Vps39 (Vacuolar protein sorting-associated protein 39 homolog) in Drosophila melanogaster

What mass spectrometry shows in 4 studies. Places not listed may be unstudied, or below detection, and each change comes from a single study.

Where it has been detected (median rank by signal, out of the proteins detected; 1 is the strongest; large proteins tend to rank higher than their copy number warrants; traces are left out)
testis: #1500 of 5700 (1 study)
S2R+ cells: #2800 of 4300 (1 study)
prepupa: #4800 of 6900 (1 study)

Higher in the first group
salm knockdown vs wild type [indirect flight muscles of adult Drosophila melanogaster]: 2.2-fold (n=2)